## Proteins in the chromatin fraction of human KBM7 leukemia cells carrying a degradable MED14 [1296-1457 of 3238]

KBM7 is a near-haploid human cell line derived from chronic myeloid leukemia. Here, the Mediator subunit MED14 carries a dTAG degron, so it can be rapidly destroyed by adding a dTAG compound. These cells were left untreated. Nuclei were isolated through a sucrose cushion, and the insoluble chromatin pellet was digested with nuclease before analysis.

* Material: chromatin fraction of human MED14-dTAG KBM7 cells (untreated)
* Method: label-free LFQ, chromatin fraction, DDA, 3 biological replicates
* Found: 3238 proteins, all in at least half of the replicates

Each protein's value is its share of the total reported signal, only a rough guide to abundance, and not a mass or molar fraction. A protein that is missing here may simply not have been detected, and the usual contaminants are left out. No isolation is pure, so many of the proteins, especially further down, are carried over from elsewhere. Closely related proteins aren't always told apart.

1296. TXNL4A, Thioredoxin-like protein 4A [68 ppm, annotated in: nucleus]
1297. RBM5, RNA-binding protein 5 [67 ppm, annotated in: nucleus]
1298. TMA16, Translation machinery-associated protein 16 [67 ppm, annotated in: nucleus]
1299. RANBP1, Ran-specific GTPase-activating protein [67 ppm]
1300. GNB1, Guanine nucleotide-binding protein G(I)/G(S)/G(T) subunit beta-1 [67 ppm]
1301. CHID1, Chitinase domain-containing protein 1 [67 ppm, annotated in: secreted and lysosome]
1302. AARS1, Alanine--tRNA ligase, cytoplasmic [67 ppm, annotated in: cytoplasm and nucleus]
1303. PSMC5, 26S proteasome regulatory subunit 8 [67 ppm, annotated in: cytoplasm and nucleus]
1304. MED1, Mediator of RNA polymerase II transcription subunit 1 [67 ppm, annotated in: nucleus]
1305. ESYT1, Extended synaptotagmin-1 [67 ppm, annotated in: endoplasmic reticulum and cell membrane]
1306. FADS2, Acyl-CoA 6-desaturase [67 ppm, annotated in: endoplasmic reticulum]
1307. TERF2, Telomeric repeat-binding factor 2 [67 ppm, annotated in: nucleus and chromosome]
1308. IKBKB, Inhibitor of nuclear factor kappa-B kinase subunit beta [67 ppm, annotated in: cytoplasm and nucleus]
1309. CKB, Creatine kinase B-type [67 ppm, annotated in: cytoplasm and cytosol]
1310. NDUFA8, NADH dehydrogenase [ubiquinone] 1 alpha subcomplex subunit 8 [67 ppm, annotated in: mitochondrion]
1311. EXOC5, Exocyst complex component 5 [67 ppm, annotated in: cytoplasm and midbody]
1312. NOP9, Nucleolar protein 9 [67 ppm]
1313. YARS2, Tyrosine--tRNA ligase, mitochondrial [66 ppm, annotated in: mitochondrion]
1314. FLNB, Filamin-B [66 ppm, annotated in: cytoplasm and cell cortex]
1315. PAK2, Serine/threonine-protein kinase PAK 2 [66 ppm, annotated in: cytoplasm and nucleus]
1316. SEC22B, Vesicle-trafficking protein SEC22b [66 ppm, annotated in: endoplasmic reticulum and Golgi]
1317. LARS1, Leucine--tRNA ligase, cytoplasmic [66 ppm, annotated in: cytoplasm]
1318. NDUFA10, NADH dehydrogenase [ubiquinone] 1 alpha subcomplex subunit 10, mitochondrial [66 ppm, annotated in: mitochondrion]
1319. RRP8, Ribosomal RNA-processing protein 8 [66 ppm, annotated in: nucleus and nucleolus]
1320. PTPN1, Tyrosine-protein phosphatase non-receptor type 1 [66 ppm, annotated in: endoplasmic reticulum]
1321. AP2A1, AP-2 complex subunit alpha-1 [65 ppm, annotated in: cell membrane and membrane]
1322. CAPN1, Calpain-1 catalytic subunit [65 ppm, annotated in: cytoplasm and cell membrane]
1323. CLASP1, CLIP-associating protein 1 [65 ppm, annotated in: cytoplasm and cytoskeleton]
1324. SUPV3L1, ATP-dependent RNA helicase SUPV3L1, mitochondrial [65 ppm, annotated in: nucleus and mitochondrion]
1325. SDAD1, Protein SDA1 homolog [65 ppm, annotated in: nucleus and nucleolus]
1326. ZEB2, Zinc finger E-box-binding homeobox 2 [65 ppm, annotated in: nucleus and chromosome]
1327. SRP54, Signal recognition particle subunit SRP54 [65 ppm, annotated in: nucleus and cytoplasm]
1328. TRAM1, Translocating chain-associated membrane protein 1 [65 ppm, annotated in: endoplasmic reticulum]
1329. PATZ1, POZ-, AT hook-, and zinc finger-containing protein 1 [65 ppm, annotated in: nucleus]
1330. HIRIP3, HIRA-interacting protein 3 [65 ppm, annotated in: nucleus]
1331. BCAP31, B-cell receptor-associated protein 31 [64 ppm, annotated in: endoplasmic reticulum]
1332. MARS1, Methionine--tRNA ligase, cytoplasmic [64 ppm, annotated in: cytoplasm and cytosol]
1333. INTS2, Integrator complex subunit 2 [64 ppm, annotated in: nucleus and cytoplasm]
1334. PDHB, Pyruvate dehydrogenase E1 component subunit beta, mitochondrial [64 ppm, annotated in: mitochondrion]
1335. RAD18, E3 ubiquitin-protein ligase RAD18 [64 ppm, annotated in: nucleus and cytoplasm]
1336. ARID4B, AT-rich interactive domain-containing protein 4B [64 ppm, annotated in: nucleus and cytoplasm]
1337. TNPO1, Transportin-1 [64 ppm, annotated in: cytoplasm and nucleus]
1338. SUN1, SUN domain-containing protein 1 [64 ppm, annotated in: nucleus]
1339. ADAM10, Disintegrin and metalloproteinase domain-containing protein 10 [64 ppm, annotated in: cell membrane and Golgi]
1340. DHX33, ATP-dependent RNA helicase DHX33 [64 ppm, annotated in: nucleus and nucleolus]
1341. RARS1, Arginine--tRNA ligase, cytoplasmic [64 ppm, annotated in: cytoplasm and cytosol]
1342. TAF4, Transcription initiation factor TFIID subunit 4 [63 ppm, annotated in: nucleus]
1343. EIF3M, Eukaryotic translation initiation factor 3 subunit M [63 ppm, annotated in: cytoplasm]
1344. SP3, Transcription factor Sp3 [63 ppm, annotated in: nucleus and pml body]
1345. SYK, Tyrosine-protein kinase SYK [63 ppm, annotated in: cell membrane and cytoplasm]
1346. DDX55, ATP-dependent RNA helicase DDX55 [63 ppm, annotated in: nucleus and nucleoplasm]
1347. NARS1, Asparagine--tRNA ligase, cytoplasmic [63 ppm, annotated in: cytoplasm]
1348. PDK1, [Pyruvate dehydrogenase (acetyl-transferring)] kinase isozyme 1, mitochondrial [63 ppm, annotated in: mitochondrion]
1349. MBOAT7, Membrane-bound acylglycerophosphatidylinositol O-acyltransferase MBOAT7 [63 ppm, annotated in: endoplasmic reticulum]
1350. RIOX1, Ribosomal oxygenase 1 [63 ppm, annotated in: nucleus and nucleolus]
1351. DHCR7, 7-dehydrocholesterol reductase [63 ppm, annotated in: endoplasmic reticulum]
1352. PHC2, Polyhomeotic-like protein 2 [63 ppm, annotated in: nucleus]
1353. SUGP1, SURP and G-patch domain-containing protein 1 [62 ppm, annotated in: nucleus]
1354. NDUFA12, NADH dehydrogenase [ubiquinone] 1 alpha subcomplex subunit 12 [62 ppm, annotated in: mitochondrion]
1355. INTS14, Integrator complex subunit 14 [62 ppm, annotated in: nucleus]
1356. HUWE1, E3 ubiquitin-protein ligase HUWE1 [62 ppm, annotated in: cytoplasm and nucleus]
1357. CKS2, Cyclin-dependent kinases regulatory subunit 2 [62 ppm]
1358. DNTTIP1, Deoxynucleotidyltransferase terminal-interacting protein 1 [62 ppm, annotated in: nucleus]
1359. EXOSC1, Exosome complex component CSL4 [62 ppm, annotated in: nucleus and nucleolus]
1360. GRN, Progranulin [62 ppm, annotated in: secreted and lysosome]
1361. POLR2G, DNA-directed RNA polymerase II subunit RPB7 [62 ppm, annotated in: nucleus]
1362. TTN, Titin [62 ppm, annotated in: cytoplasm and nucleus]
1363. ELF1, ETS-related transcription factor Elf-1 [62 ppm, annotated in: nucleus]
1364. TRIM24, Transcription intermediary factor 1-alpha [62 ppm, annotated in: nucleus and cytoplasm]
1365. WDHD1, WD repeat and HMG-box DNA-binding protein 1 [62 ppm, annotated in: nucleus and nucleoplasm]
1366. RACGAP1, Rac GTPase-activating protein 1 [61 ppm, annotated in: nucleus and cytoplasm]
1367. POLB, DNA polymerase beta [61 ppm, annotated in: nucleus and cytoplasm]
1368. DDX31, ATP-dependent DNA helicase DDX31 [61 ppm, annotated in: nucleus and nucleolus]
1369. MCM3AP, Germinal-center associated nuclear protein [61 ppm, annotated in: nucleus and nuclear pore complex]
1370. RAB8A, Ras-related protein Rab-8A [61 ppm, annotated in: cell membrane and Golgi]
1371. PSMD12, 26S proteasome non-ATPase regulatory subunit 12 [61 ppm]
1372. UTP23, rRNA-processing protein UTP23 homolog [61 ppm, annotated in: nucleus and nucleolus]
1373. TBL2, Transducin beta-like protein 2 [61 ppm]
1374. TPI1, Triosephosphate isomerase [61 ppm, annotated in: cytoplasm]
1375. WDR76, WD repeat-containing protein 76 [61 ppm]
1376. ARPC3, Actin-related protein 2/3 complex subunit 3 [61 ppm, annotated in: cytoplasm and cytoskeleton]
1377. NOM1, Nucleolar MIF4G domain-containing protein 1 [61 ppm, annotated in: nucleus and nucleolus]
1378. KDM3B, Lysine-specific demethylase 3B [61 ppm, annotated in: nucleus]
1379. SFSWAP, Splicing factor, suppressor of white-apricot homolog [61 ppm, annotated in: nucleus]
1380. ACAA2, 3-ketoacyl-CoA thiolase, mitochondrial [60 ppm, annotated in: mitochondrion]
1381. MAU2, MAU2 chromatid cohesion factor homolog [60 ppm, annotated in: nucleus and nucleoplasm]
1382. CKAP4, Cytoskeleton-associated protein 4 [60 ppm, annotated in: endoplasmic reticulum and cell membrane]
1383. DKFZp686J1372, Epididymis luminal protein 189 [60 ppm]
1384. AFG3L2, Mitochondrial inner membrane m-AAA protease component AFG3L2 [60 ppm, annotated in: mitochondrion]
1385. DMAP1, DNA methyltransferase 1-associated protein 1 [60 ppm, annotated in: nucleus and cytoplasm]
1386. SPCS1, Signal peptidase complex subunit 1 [60 ppm, annotated in: endoplasmic reticulum]
1387. CDCA5, Sororin [60 ppm, annotated in: nucleus and chromosome]
1388. HMG20A, High mobility group protein 20A [60 ppm, annotated in: nucleus]
1389. DLGAP5, Disks large-associated protein 5 [59 ppm, annotated in: nucleus and cytoplasm]
1390. XPC, DNA repair protein complementing XP-C cells [59 ppm, annotated in: nucleus and chromosome]
1391. SMC1B, Structural maintenance of chromosomes protein 1B [59 ppm, annotated in: nucleus and chromosome]
1392. PFKL, ATP-dependent 6-phosphofructokinase, liver type [59 ppm, annotated in: cytoplasm]
1393. RHOA, Transforming protein RhoA [59 ppm, annotated in: cell membrane and cytoplasm]
1394. SMC6, Structural maintenance of chromosomes protein 6 [59 ppm, annotated in: nucleus and chromosome]
1395. GANAB, Neutral alpha-glucosidase AB [59 ppm, annotated in: endoplasmic reticulum and Golgi]
1396. ARL6IP5, PRA1 family protein 3 [59 ppm, annotated in: endoplasmic reticulum and cell membrane]
1397. NDUFAB1, Acyl carrier protein, mitochondrial [58 ppm, annotated in: mitochondrion]
1398. SEC62, Translocation protein SEC62 [58 ppm, annotated in: endoplasmic reticulum]
1399. SYF2, Pre-mRNA-splicing factor SYF2 [58 ppm, annotated in: nucleus]
1400. ABCF2, ATP-binding cassette sub-family F member 2 [58 ppm]
1401. EIF3H, Eukaryotic translation initiation factor 3 subunit H [58 ppm, annotated in: cytoplasm]
1402. ANLN, Anillin [58 ppm, annotated in: nucleus and cytoplasm]
1403. YTHDF3, YTH domain-containing family protein 3 [58 ppm, annotated in: cytoplasm and cytosol]
1404. CALR, Calreticulin [58 ppm, annotated in: endoplasmic reticulum and cytoplasm]
1405. FKBP11, Peptidyl-prolyl cis-trans isomerase FKBP11 [58 ppm, annotated in: membrane]
1406. ZNF280C, Zinc finger protein 280C [57 ppm, annotated in: nucleus]
1407. ARL6IP4, ADP-ribosylation factor-like protein 6-interacting protein 4 [57 ppm, annotated in: nucleus and nucleolus]
1408. ATP6V1A, V-type proton ATPase catalytic subunit A [57 ppm, annotated in: cytoplasm and cytosol]
1409. SNIP1, Smad nuclear-interacting protein 1 [57 ppm, annotated in: nucleus]
1410. NUCKS1, Nuclear ubiquitous casein and cyclin-dependent kinase substrate 1 [57 ppm, annotated in: nucleus and chromosome]
1411. GPKOW, G-patch domain and KOW motifs-containing protein [57 ppm, annotated in: nucleus]
1412. PSMD3, 26S proteasome non-ATPase regulatory subunit 3 [57 ppm]
1413. SMN1, Survival motor neuron protein [57 ppm, annotated in: nucleus and gem]
1414. NOP53, Ribosome biogenesis protein NOP53 [57 ppm, annotated in: nucleus and nucleolus]
1415. INTS11, Integrator complex subunit 11 [57 ppm, annotated in: nucleus and cytoplasm]
1416. HBS1L, HBS1-like protein [57 ppm, annotated in: cytoplasm]
1417. RSBN1, Lysine-specific demethylase 9 [57 ppm, annotated in: nucleus]
1418. TXLNG, Gamma-taxilin [57 ppm, annotated in: nucleus and cytoplasm]
1419. TAF5, Transcription initiation factor TFIID subunit 5 [57 ppm, annotated in: nucleus]
1420. GLE1, mRNA export factor GLE1 [56 ppm, annotated in: nucleus and cytoplasm]
1421. IDH3A, Isocitrate dehydrogenase [NAD] subunit alpha, mitochondrial [56 ppm, annotated in: mitochondrion]
1422. SREK1, Splicing regulatory glutamine/lysine-rich protein 1 [56 ppm, annotated in: nucleus]
1423. RBM6, RNA-binding protein 6 [56 ppm, annotated in: nucleus]
1424. DOCK5, Dedicator of cytokinesis protein 5 [56 ppm, annotated in: cytoplasm and cell membrane]
1425. PIAS1, E3 SUMO-protein ligase PIAS1 [56 ppm, annotated in: nucleus and pml body]
1426. ST13/ST13P4/ST13P5, Hsc70-interacting protein [56 ppm, annotated in: cytoplasm]
1427. FABP5, Fatty acid-binding protein 5 [55 ppm, annotated in: cytoplasm and nucleus]
1428. MACROD1, ADP-ribose glycohydrolase MACROD1 [55 ppm, annotated in: nucleus]
1429. MYO1D, Unconventional myosin-Id [55 ppm, annotated in: cytoplasm and perikaryon]
1430. CCNK, Cyclin-K [55 ppm, annotated in: nucleus]
1431. WDR89, WD repeat-containing protein 89 [55 ppm]
1432. TOMM34, Mitochondrial import receptor subunit TOM34 [55 ppm, annotated in: cytoplasm and mitochondrion]
1433. CSK, Tyrosine-protein kinase CSK [55 ppm, annotated in: cytoplasm and cell membrane]
1434. OCIAD2, OCIA domain-containing protein 2 [55 ppm, annotated in: endosome and mitochondrion]
1435. MTHFD1L, Monofunctional C1-tetrahydrofolate synthase, mitochondrial [55 ppm, annotated in: mitochondrion]
1436. MT-ND5, NADH-ubiquinone oxidoreductase chain 5 [54 ppm, annotated in: mitochondrion]
1437. RIOX2, Ribosomal oxygenase 2 [54 ppm, annotated in: nucleus and nucleolus]
1438. INTS5, Integrator complex subunit 5 [54 ppm, annotated in: nucleus and cytoplasm]
1439. PRDX2, Peroxiredoxin-2 [54 ppm, annotated in: cytoplasm]
1440. DCUN1D5, DCN1-like protein 5 [54 ppm, annotated in: nucleus and cytoplasm]
1441. FOXP1, Forkhead box protein P1 [54 ppm, annotated in: nucleus]
1442. RAB21, Ras-related protein Rab-21 [54 ppm, annotated in: endoplasmic reticulum and Golgi]
1443. UPF2, Regulator of nonsense transcripts 2 [54 ppm, annotated in: cytoplasm and perinuclear region]
1444. POLA1, DNA polymerase alpha catalytic subunit [54 ppm, annotated in: nucleus and cytoplasm]
1445. SLU7, Pre-mRNA-splicing factor SLU7 [54 ppm, annotated in: nucleus and cytoplasm]
1446. DNMT3A, DNA (cytosine-5)-methyltransferase 3A [54 ppm, annotated in: nucleus and chromosome]
1447. CDC42, Cell division control protein 42 homolog [54 ppm, annotated in: cell membrane and cytoplasm]
1448. NASP, Nuclear autoantigenic sperm protein [54 ppm, annotated in: cytoplasm and nucleus]
1449. FCF1, rRNA-processing protein FCF1 homolog [53 ppm, annotated in: nucleus and nucleolus]
1450. PLPBP, Pyridoxal phosphate homeostasis protein [53 ppm]
1451. THEM6, Protein THEM6 [53 ppm, annotated in: secreted]
1452. RAI1, Retinoic acid-induced protein 1 [53 ppm, annotated in: cytoplasm and nucleus]
1453. HPF1, Histone PARylation factor 1 [53 ppm, annotated in: chromosome and nucleus]
1454. ATAD5, ATPase family AAA domain-containing protein 5 [53 ppm, annotated in: nucleus]
1455. RAB2A, Ras-related protein Rab-2A [53 ppm, annotated in: endoplasmic reticulum and melanosome]
1456. UBAP2L, Ubiquitin-associated protein 2-like [53 ppm, annotated in: nucleus and chromosome]
1457. ORC2, Origin recognition complex subunit 2 [52 ppm, annotated in: nucleus]